# Chaetomium thermophilum CTHT_0025200 – LysM domain-containing protein [G0S5W8]

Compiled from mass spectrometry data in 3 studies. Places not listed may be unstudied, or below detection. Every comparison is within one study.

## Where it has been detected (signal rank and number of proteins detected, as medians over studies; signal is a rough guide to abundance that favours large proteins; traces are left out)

  cultured cells  rank 260 of 5000 (1 study)
  mycelium  rank 300 of 3700 (1 study)

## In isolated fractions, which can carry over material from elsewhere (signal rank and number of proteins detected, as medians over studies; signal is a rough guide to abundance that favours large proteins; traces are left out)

  cultured cells, high-molecular-weight SEC fractions  rank 580 of 3000 (1 study)